== 10 kDa heat shock protein, mitochondrial (NP_990398.1) in Gallus gallus ==

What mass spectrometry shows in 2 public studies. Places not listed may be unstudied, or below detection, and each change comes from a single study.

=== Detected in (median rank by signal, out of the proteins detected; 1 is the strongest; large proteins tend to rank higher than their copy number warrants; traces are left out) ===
  DF-1 cells (Gallus gallus with Infectious bursal disease virus) | rank 130 of 2900 (1 study)
  DF-1 cells | rank 190 of 2800 (1 study)
  egg tooth | rank 950 of 1400 (1 study)
  upper beak epithelium | rank 1000 of 1500 (1 study)